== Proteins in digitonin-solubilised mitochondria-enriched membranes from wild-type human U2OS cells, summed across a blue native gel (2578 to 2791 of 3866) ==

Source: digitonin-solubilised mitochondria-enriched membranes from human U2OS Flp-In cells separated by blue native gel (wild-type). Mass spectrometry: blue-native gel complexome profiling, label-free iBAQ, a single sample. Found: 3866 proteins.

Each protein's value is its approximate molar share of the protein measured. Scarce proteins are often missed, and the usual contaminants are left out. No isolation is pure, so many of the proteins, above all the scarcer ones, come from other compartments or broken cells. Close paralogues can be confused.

LMF2 (Lipase maturation factor 2): 8.3 ppm, annotated in: endoplasmic reticulum; PTPN2 (Tyrosine-protein phosphatase non-receptor type 2): 8.3 ppm, annotated in: endoplasmic reticulum and nucleus; LLGL1 (Lethal(2) giant larvae protein homolog 1): 8.3 ppm, annotated in: early endosome membrane and Golgi; COMMD3 (COMM domain-containing protein 3): 8.3 ppm, annotated in: cytoplasm and nucleus; IDI1 (Isopentenyl-diphosphate Delta-isomerase 1): 8.2 ppm, annotated in: peroxisome; IFT27 (Intraflagellar transport protein 27 homolog): 8.2 ppm, annotated in: cell projection and cilium; SLC25A10 (Mitochondrial dicarboxylate carrier): 8.2 ppm, annotated in: mitochondrion; TMEM214 (Transmembrane protein 214): 8.2 ppm, annotated in: endoplasmic reticulum; LNPK (Endoplasmic reticulum junction formation protein lunapark): 8.2 ppm, annotated in: endoplasmic reticulum.
COMMD1 (COMM domain-containing protein 1): 8.2 ppm, annotated in: nucleus and cytoplasm; THEM4 (Acyl-coenzyme A thioesterase THEM4): 8.1 ppm, annotated in: cell membrane and cell projection; MIEN1 (Migration and invasion enhancer 1): 8.1 ppm, annotated in: cytoplasm and cytosol; VPS13C (Intermembrane lipid transfer protein VPS13C): 8.1 ppm, annotated in: mitochondrion and lipid droplet; TP53BP1 (TP53-binding protein 1): 8.1 ppm, annotated in: nucleus and chromosome; ITGA7 (Integrin alpha-7): 8.1 ppm; KDSR (3-ketodihydrosphingosine reductase): 8.1 ppm, annotated in: endoplasmic reticulum; NUP160 (Nuclear pore complex protein Nup160): 8 ppm, annotated in: nucleus and nuclear pore complex; CHID1 (Chitinase domain-containing protein 1): 8 ppm, annotated in: secreted and lysosome.
CSTF3 (Cleavage stimulation factor subunit 3): 8 ppm, annotated in: nucleus; APOBEC3C (DNA dC->dU-editing enzyme APOBEC-3C): 8 ppm, annotated in: nucleus and cytoplasm; RFC3 (Replication factor C subunit 3): 8 ppm, annotated in: nucleus; TMEM115 (Transmembrane protein 115): 8 ppm, annotated in: Golgi; STAM (Signal transducing adapter molecule 1): 8 ppm, annotated in: cytoplasm and early endosome membrane; POLDIP3 (Polymerase delta-interacting protein 3): 8 ppm, annotated in: nucleus and cytoplasm; CAMK2G/CAMK2B (Calcium/calmodulin-dependent protein kinase type II subunit gamma): 7.9 ppm, annotated in: sarcoplasmic reticulum membrane; SPATA20 (Spermatogenesis-associated protein 20): 7.9 ppm, annotated in: secreted; SMC1A (Structural maintenance of chromosomes protein 1A): 7.9 ppm, annotated in: nucleus and chromosome.
CCDC124 (Coiled-coil domain-containing protein 124): 7.9 ppm, annotated in: cytoplasm and cytoskeleton; BICD2 (Protein bicaudal D homolog 2): 7.9 ppm, annotated in: Golgi and cytoplasm; BCCIP (BRCA2 and CDKN1A-interacting protein): 7.9 ppm, annotated in: nucleus and cytoplasm; ACOT8 (Acyl-coenzyme A thioesterase 8): 7.9 ppm, annotated in: peroxisome; SLC25A14 (Brain mitochondrial carrier protein 1): 7.9 ppm, annotated in: mitochondrion; SNAP29 (Synaptosomal-associated protein 29): 7.9 ppm, annotated in: cytoplasm and Golgi; VAC14 (Protein VAC14 homolog): 7.8 ppm, annotated in: endosome membrane and microsome membrane; STX3 (Syntaxin-3): 7.8 ppm, annotated in: apical cell membrane and nucleus; VPS16 (Vacuolar protein sorting-associated protein 16 homolog): 7.8 ppm, annotated in: late endosome membrane and lysosome.
HACL1 (2-hydroxyacyl-CoA lyase 1): 7.8 ppm, annotated in: peroxisome; HSF1 (Heat shock factor protein 1): 7.8 ppm, annotated in: nucleus and cytoplasm; SERPINB6 (Serpin B6): 7.8 ppm, annotated in: cytoplasm; GTF3C1 (General transcription factor 3C polypeptide 1): 7.8 ppm, annotated in: nucleus; KYAT3 (Kynurenine--oxoglutarate transaminase 3): 7.8 ppm; SLC25A21 (Mitochondrial 2-oxodicarboxylate carrier): 7.8 ppm, annotated in: mitochondrion; PDLIM5 (PDZ and LIM domain protein 5): 7.7 ppm, annotated in: postsynaptic density and presynapse; TMEM38B (Trimeric intracellular cation channel type B): 7.7 ppm, annotated in: endoplasmic reticulum; AXL (Tyrosine-protein kinase receptor UFO): 7.7 ppm, annotated in: cell membrane.
TMUB2 (Transmembrane and ubiquitin-like domain-containing protein 2): 7.6 ppm, annotated in: membrane; RABGGTB (Geranylgeranyl transferase type-2 subunit beta): 7.6 ppm; SLC25A26 (Mitochondrial S-adenosylmethionine carrier protein): 7.6 ppm, annotated in: mitochondrion; ARL6 (ADP-ribosylation factor-like protein 6): 7.5 ppm, annotated in: cell projection and cilium membrane; GINS3 (DNA replication complex GINS protein PSF3): 7.5 ppm, annotated in: nucleus and chromosome; SEPHS1 (Selenide, water dikinase 1): 7.5 ppm, annotated in: cell membrane and nucleus; POTEE/POTEI (POTE ankyrin domain family member E): 7.5 ppm; LRRC8E (Volume-regulated anion channel subunit LRRC8E): 7.5 ppm, annotated in: cell membrane and endoplasmic reticulum; XRCC1 (DNA repair protein XRCC1): 7.5 ppm, annotated in: nucleus and chromosome.
GPR107 (Protein GPR107): 7.4 ppm, annotated in: cell membrane and Golgi; NUP93 (Nuclear pore complex protein Nup93): 7.4 ppm, annotated in: nucleus and nuclear pore complex; PDE10A (cAMP and cAMP-inhibited cGMP 3',5'-cyclic phosphodiesterase 10A): 7.4 ppm, annotated in: cytoplasm and cytosol; OSGEP (tRNA N6-adenosine threonylcarbamoyltransferase): 7.4 ppm, annotated in: cytoplasm and nucleus; LUC7L3 (Luc7-like protein 3): 7.4 ppm, annotated in: nucleus; GBE1 (1,4-alpha-glucan-branching enzyme): 7.4 ppm; TPBG (Trophoblast glycoprotein): 7.4 ppm, annotated in: cell membrane; HGS (Hepatocyte growth factor-regulated tyrosine kinase substrate): 7.4 ppm, annotated in: cytoplasm and early endosome membrane; TRMU (Mitochondrial tRNA-specific 2-thiouridylase 1): 7.4 ppm, annotated in: mitochondrion.
SLC4A7 (Sodium bicarbonate cotransporter 3): 7.4 ppm, annotated in: basolateral cell membrane and apical cell membrane; KIF11 (Kinesin-like protein KIF11): 7.3 ppm, annotated in: cytoplasm and cytoskeleton; KCTD20/BTBD10 (BTB/POZ domain-containing protein KCTD20): 7.3 ppm, annotated in: cytoplasm; CRNN (Cornulin): 7.3 ppm, annotated in: cytoplasm; KIF2C (Kinesin-like protein KIF2C): 7.3 ppm, annotated in: cytoplasm and cytoskeleton; PTPN11 (Tyrosine-protein phosphatase non-receptor type 11): 7.3 ppm, annotated in: cytoplasm and nucleus; OMA1 (Metalloendopeptidase OMA1, mitochondrial): 7.3 ppm, annotated in: mitochondrion; SRSF10 (Serine/arginine-rich splicing factor 10): 7.3 ppm, annotated in: nucleus and cytoplasm; IMPDH1 (Inosine-5'-monophosphate dehydrogenase 1): 7.2 ppm, annotated in: cytoplasm and nucleus.
ATG3 (Ubiquitin-like-conjugating enzyme ATG3): 7.2 ppm, annotated in: cytoplasm; OGA (Protein O-GlcNAcase): 7.2 ppm, annotated in: nucleus and cytoplasm; DDB2 (DNA damage-binding protein 2): 7.2 ppm, annotated in: nucleus and chromosome; GTF2I (General transcription factor II-I): 7.2 ppm, annotated in: cytoplasm and nucleus; ACAD10 (Acyl-CoA dehydrogenase family member 10): 7.2 ppm; ERBIN (Erbin): 7.2 ppm, annotated in: cell junction and hemidesmosome; GALNT16 (Polypeptide N-acetylgalactosaminyltransferase 16): 7.2 ppm, annotated in: Golgi; RRAGC/RRAGD (Ras-related GTP-binding protein C): 7.2 ppm, annotated in: cytoplasm and nucleus; UNC13D (Protein unc-13 homolog D): 7.1 ppm, annotated in: cytoplasm and membrane.
TRMT6 (tRNA (adenine(58)-N(1))-methyltransferase non-catalytic subunit TRM6): 7.1 ppm, annotated in: nucleus; PTGR2 (Prostaglandin reductase 2): 7.1 ppm, annotated in: cytoplasm; TOR1AIP1 (Torsin-1A-interacting protein 1): 7.1 ppm, annotated in: nucleus; TMEM186 (Transmembrane protein 186): 7.1 ppm, annotated in: mitochondrion; RBM27 (RNA-binding protein 27): 7.1 ppm, annotated in: cytoplasm and nucleus; CTTNBP2NL (CTTNBP2 N-terminal-like protein): 7.1 ppm, annotated in: cell projection and lamellipodium; PSME4 (Proteasome activator complex subunit 4): 7 ppm, annotated in: cytoplasm and cytosol; LRRC8C (Volume-regulated anion channel subunit LRRC8C): 7 ppm, annotated in: cell membrane and endoplasmic reticulum; RAB11FIP1 (Rab11 family-interacting protein 1): 7 ppm, annotated in: recycling endosome and cytoplasmic vesicle.
ADA (Adenosine deaminase): 7 ppm, annotated in: cell membrane and cell junction; CLCN3 (H(+)/Cl(-) exchange transporter 3): 7 ppm, annotated in: early endosome membrane and late endosome membrane; STUB1 (E3 ubiquitin-protein ligase CHIP): 7 ppm, annotated in: cytoplasm and nucleus; C2CD5 (C2 domain-containing protein 5): 7 ppm, annotated in: cytoplasmic vesicle membrane and cytoplasm; GINS2 (DNA replication complex GINS protein PSF2): 7 ppm, annotated in: nucleus and chromosome; RBM12 (RNA-binding protein 12): 7 ppm, annotated in: nucleus; SIL1 (Nucleotide exchange factor SIL1): 6.9 ppm, annotated in: endoplasmic reticulum; BPHL (Serine hydrolase BPHL): 6.9 ppm, annotated in: mitochondrion; FADS3 (Fatty acid desaturase 3): 6.9 ppm, annotated in: endoplasmic reticulum.
GCLM (Glutamate--cysteine ligase regulatory subunit): 6.9 ppm; TRPM4 (Transient receptor potential cation channel subfamily M member 4): 6.9 ppm, annotated in: cell membrane and endoplasmic reticulum; SWAP70 (Switch-associated protein 70): 6.9 ppm, annotated in: cytoplasm and cell membrane; PRKCD (Protein kinase C delta type): 6.8 ppm, annotated in: cytoplasm and perinuclear region; PWP1 (Periodic tryptophan protein 1 homolog): 6.8 ppm, annotated in: nucleus and nucleolus; CTSL (Procathepsin L): 6.7 ppm, annotated in: lysosome and apical cell membrane; DDX46 (Probable ATP-dependent RNA helicase DDX46): 6.7 ppm, annotated in: nucleus and cajal body; CELF1 (CUGBP Elav-like family member 1): 6.7 ppm, annotated in: nucleus and cytoplasm; PPIL3 (Peptidyl-prolyl cis-trans isomerase-like 3): 6.7 ppm.
NDRG1 (Protein NDRG1): 6.7 ppm, annotated in: cytoplasm and cytosol; CUX1 (Protein CASP): 6.7 ppm, annotated in: Golgi; TOLLIP (Toll-interacting protein): 6.7 ppm, annotated in: cytoplasm and endosome; GOLGA3 (Golgin subfamily A member 3): 6.7 ppm, annotated in: cytoplasm and Golgi; NHLRC2 (NHL repeat-containing protein 2): 6.6 ppm, annotated in: cytoplasm and cytosol; DST (Dystonin): 6.6 ppm, annotated in: cytoplasm and cytoskeleton; SLC39A10 (Zinc transporter ZIP10): 6.6 ppm, annotated in: cell membrane and apical cell membrane; SHC1 (SHC-transforming protein 1): 6.5 ppm, annotated in: cytoplasm and cell junction; TIMM10B (Mitochondrial import inner membrane translocase subunit Tim10 B): 6.5 ppm, annotated in: mitochondrion.
PKP1 (Plakophilin-1): 6.5 ppm, annotated in: cell junction and desmosome; BOP1 (Ribosome biogenesis protein BOP1): 6.5 ppm, annotated in: nucleus and nucleolus; SLC7A11 (Cystine/glutamate transporter): 6.4 ppm, annotated in: cell membrane and cell projection; ALG5 (Dolichyl-phosphate beta-glucosyltransferase): 6.4 ppm, annotated in: endoplasmic reticulum; CEMIP2 (Cell surface hyaluronidase CEMIP2): 6.4 ppm, annotated in: cell membrane; H3BN98 (40S ribosomal protein S15a): 6.4 ppm; SF3B2 (Splicing factor 3B subunit 2): 6.4 ppm, annotated in: nucleus; CLTCL1 (Clathrin heavy chain 2): 6.4 ppm, annotated in: cytoplasmic vesicle membrane and membrane; RRP9 (U3 small nucleolar RNA-interacting protein 2): 6.4 ppm, annotated in: nucleus and nucleolus.
PLCB3 (1-phosphatidylinositol 4,5-bisphosphate phosphodiesterase beta-3): 6.4 ppm, annotated in: cytoplasm and membrane; SLC25A16 (Solute carrier family 25 member 16): 6.4 ppm, annotated in: mitochondrion; CZIB (CXXC motif containing zinc binding protein): 6.4 ppm; NUP107 (Nuclear pore complex protein Nup107): 6.3 ppm, annotated in: nucleus and nuclear pore complex; CPD (Carboxypeptidase D): 6.3 ppm, annotated in: cell membrane; LIPA (Lysosomal acid lipase/cholesteryl ester hydrolase): 6.3 ppm, annotated in: lysosome; PRPF40A (Pre-mRNA-processing factor 40 homolog A): 6.3 ppm, annotated in: nucleus; SMIM26 (Small integral membrane protein 26): 6.3 ppm, annotated in: mitochondrion; PFKM (ATP-dependent 6-phosphofructokinase, muscle type): 6.3 ppm, annotated in: cytoplasm.
SH3GL1 (Endophilin-A2): 6.3 ppm, annotated in: cytoplasm and early endosome membrane; BUD31 (Protein BUD31 homolog): 6.3 ppm, annotated in: nucleus; CEPT1 (Choline/ethanolaminephosphotransferase 1): 6.3 ppm, annotated in: endoplasmic reticulum and nucleus; CBX5 (Chromobox protein homolog 5): 6.3 ppm, annotated in: nucleus and chromosome; PLS1 (Plastin-1): 6.2 ppm, annotated in: cytoplasm and cell projection; STX12 (Syntaxin-12): 6.2 ppm, annotated in: endosome membrane and Golgi; LSM14B (Protein LSM14 homolog B): 6.2 ppm, annotated in: cytoplasm and cytoplasmic ribonucleoprotein granule; OGFOD1 (Prolyl 3-hydroxylase OGFOD1): 6.2 ppm, annotated in: cytoplasm and nucleus; FUCA2 (Plasma alpha-L-fucosidase): 6.2 ppm, annotated in: secreted.
PEX19 (Peroxisomal biogenesis factor 19): 6.2 ppm, annotated in: cytoplasm and peroxisome; SNTB2 (Beta-2-syntrophin): 6.2 ppm, annotated in: membrane and cytoplasmic vesicle; APP (Amyloid-beta precursor protein): 6.2 ppm, annotated in: cell membrane and membrane; SLC15A4 (Solute carrier family 15 member 4): 6.1 ppm, annotated in: lysosome and endosome membrane; THOP1 (Thimet oligopeptidase): 6.1 ppm, annotated in: cytoplasm; SPG21 (Maspardin): 6.1 ppm, annotated in: cytoplasm and cytosol; LIG1 (DNA ligase 1): 6.1 ppm, annotated in: nucleus; GIPC1 (PDZ domain-containing protein GIPC1): 6.1 ppm, annotated in: cytoplasm and membrane; SLC6A6 (Sodium- and chloride-dependent taurine transporter): 6.1 ppm, annotated in: cell membrane.
DUS2 (tRNA-dihydrouridine(20) synthase [NAD(P)+]-like): 6.1 ppm, annotated in: cytoplasm and endoplasmic reticulum; XPO5 (Exportin-5): 6.1 ppm, annotated in: nucleus and cytoplasm; HSD17B7 (3-keto-steroid reductase/17-beta-hydroxysteroid dehydrogenase 7): 6.1 ppm, annotated in: endoplasmic reticulum; SMC3 (Structural maintenance of chromosomes protein 3): 6.1 ppm, annotated in: nucleus and chromosome; SNX27 (Sorting nexin-27): 6.1 ppm, annotated in: early endosome membrane and cytoplasm; VASP (Vasodilator-stimulated phosphoprotein): 6 ppm, annotated in: cytoplasm and cytoskeleton; RPRD1B (Regulation of nuclear pre-mRNA domain-containing protein 1B): 6 ppm, annotated in: nucleus; RELA (Transcription factor p65): 6 ppm, annotated in: nucleus and cytoplasm; OSBPL10 (Oxysterol-binding protein-related protein 10): 6 ppm, annotated in: cytoplasm and cytoskeleton.
SCFD2 (Sec1 family domain-containing protein 2): 6 ppm; STRN3 (Striatin-3): 6 ppm, annotated in: cytoplasm and membrane; ABCD4 (Lysosomal cobalamin transporter ABCD4): 6 ppm, annotated in: endoplasmic reticulum and lysosome; SEC24A (Protein transport protein Sec24A): 6 ppm, annotated in: cytoplasmic vesicle and copii-coated vesicle membrane; NXN (Nucleoredoxin): 6 ppm, annotated in: cytoplasm and cytosol; CIP2A (Protein CIP2A): 6 ppm, annotated in: cytoplasm and chromosome; SLC29A2 (Equilibrative nucleoside transporter 2): 6 ppm, annotated in: apical cell membrane and basolateral cell membrane; CLIP1 (CAP-Gly domain-containing linker protein 1): 5.9 ppm, annotated in: cytoplasm and cytoskeleton; FAM114A2 (Protein FAM114A2): 5.9 ppm.
VPS26B (Vacuolar protein sorting-associated protein 26B): 5.9 ppm, annotated in: cytoplasm and membrane; PRKRA (Interferon-inducible double-stranded RNA-dependent protein kinase activator A): 5.8 ppm, annotated in: cytoplasm and perinuclear region; ARG1 (Arginase-1): 5.8 ppm, annotated in: cytoplasm and cytoplasmic granule; TXNDC15 (Thioredoxin domain-containing protein 15): 5.8 ppm, annotated in: cell projection and cilium membrane; UBXN4 (UBX domain-containing protein 4): 5.8 ppm, annotated in: endoplasmic reticulum and nucleus; TXNL4B (Thioredoxin-like protein 4B): 5.8 ppm, annotated in: nucleus; B4GALT1 (Beta-1,4-galactosyltransferase 1): 5.8 ppm, annotated in: Golgi and cell membrane; WDR12 (Ribosome biogenesis protein WDR12): 5.8 ppm, annotated in: nucleus and nucleolus; YKT6 (Synaptobrevin homolog YKT6): 5.7 ppm, annotated in: cytoplasm and cytosol.
SIRT3 (NAD-dependent protein deacetylase sirtuin-3, mitochondrial): 5.7 ppm, annotated in: mitochondrion; DNAJC13 (DnaJ homolog subfamily C member 13): 5.7 ppm, annotated in: early endosome and early endosome membrane; MRAS (Ras-related protein M-Ras): 5.7 ppm, annotated in: cell membrane; HP1BP3 (Heterochromatin protein 1-binding protein 3): 5.6 ppm, annotated in: nucleus and chromosome; AUP1 (Lipid droplet-regulating VLDL assembly factor AUP1): 5.6 ppm, annotated in: endoplasmic reticulum and lipid droplet; GINS4 (DNA replication complex GINS protein SLD5): 5.6 ppm, annotated in: nucleus and chromosome; MAP1S (Microtubule-associated protein 1S): 5.6 ppm, annotated in: nucleus and cytoplasm; SEZ6L2 (Seizure 6-like protein 2): 5.6 ppm, annotated in: cell membrane and endoplasmic reticulum; CUL2 (Cullin-2): 5.6 ppm, annotated in: nucleus.
DNAJB1 (DnaJ homolog subfamily B member 1): 5.6 ppm, annotated in: cytoplasm and nucleus; FHOD1 (FH1/FH2 domain-containing protein 1): 5.6 ppm, annotated in: cytoplasm and cytoskeleton; SLC9A6 (Sodium/hydrogen exchanger 6): 5.6 ppm, annotated in: endosome membrane and recycling endosome membrane; NEK7/NEK6 (Serine/threonine-protein kinase Nek7): 5.6 ppm, annotated in: nucleus and cytoplasm; RPUSD4 (Pseudouridylate synthase RPUSD4, mitochondrial): 5.6 ppm, annotated in: mitochondrion and nucleus; SLMAP (Sarcolemmal membrane-associated protein): 5.6 ppm, annotated in: cell membrane and sarcolemma; SMCHD1 (Structural maintenance of chromosomes flexible hinge domain-containing protein 1): 5.5 ppm, annotated in: chromosome; LDAH (Lipid droplet-associated hydrolase): 5.5 ppm, annotated in: lipid droplet and endoplasmic reticulum; PDS5A (Sister chromatid cohesion protein PDS5 homolog A): 5.5 ppm, annotated in: nucleus.
EPS15 (Epidermal growth factor receptor substrate 15): 5.5 ppm, annotated in: cytoplasm and cell membrane; ECPAS (Proteasome adapter and scaffold protein ECM29): 5.5 ppm, annotated in: endoplasmic reticulum and endosome; FAH (Fumarylacetoacetase): 5.5 ppm; COA5 (Cytochrome c oxidase assembly factor 5): 5.4 ppm; NELFB (Negative elongation factor B): 5.4 ppm, annotated in: nucleus; RBM42 (RNA-binding protein 42): 5.4 ppm, annotated in: nucleus and cytoplasm; EXOSC8 (Exosome complex component RRP43): 5.4 ppm, annotated in: cytoplasm and nucleus; TRAPPC5 (Trafficking protein particle complex subunit 5): 5.4 ppm, annotated in: Golgi and endoplasmic reticulum; CRK (Adapter molecule crk): 5.4 ppm, annotated in: cytoplasm and cell membrane.
UBAP2L (Ubiquitin-associated protein 2-like): 5.4 ppm, annotated in: nucleus and chromosome; PYM1 (Partner of Y14 and mago): 5.4 ppm, annotated in: cytoplasm and nucleus; NIBAN2 (Protein Niban 2): 5.4 ppm, annotated in: cytoplasm and cytosol; TMTC3 (Protein O-mannosyl-transferase TMTC3): 5.4 ppm, annotated in: membrane and endoplasmic reticulum; CNTNAP1 (Contactin-associated protein 1): 5.4 ppm, annotated in: membrane and cell junction; MTREX (Exosome RNA helicase MTR4): 5.4 ppm, annotated in: nucleus and nucleoplasm; RPIA (Ribose-5-phosphate isomerase): 5.4 ppm.